Title: 5-Methoxytryptophan

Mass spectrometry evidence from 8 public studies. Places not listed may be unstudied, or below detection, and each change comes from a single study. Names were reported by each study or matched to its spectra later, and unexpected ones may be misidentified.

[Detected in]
• blood serum (Homo sapiens) [1 study]
• red blood cells (Homo sapiens) [1 study]
• MIA PaCa-2 cells (Homo sapiens) [1 study]
• cecal contents (Mus musculus) [1 study]
• hematopoietic stem and progenitor cells (Mus musculus) [1 study]
• feces (Mus musculus) [1 study]
• infected red blood cells (Plasmodium falciparum with Homo sapiens) [1 study]
• cerebrospinal fluid (Rattus norvegicus) [1 study]

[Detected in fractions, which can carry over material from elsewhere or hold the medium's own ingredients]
• cardiac fibroblasts, culture medium (Homo sapiens) [1 study]

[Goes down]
• high-cellulose purified diet vs low-fiber purified diet, both with anti-PD-1, in feces of female C57BL/6J mice bearing subcutaneous tumors: 2.1× (n=6)
• high-cellulose purified diet with 1.9% inulin vs low-fiber purified diet, both with anti-PD-1, in feces of female C57BL/6J mice bearing subcutaneous tumors: 2.7× (n=6)
• high-cellulose purified diet with 8% inulin vs low-fiber purified diet, both with anti-PD-1, in feces of female C57BL/6J mice bearing subcutaneous tumors: 2.1× (n=6)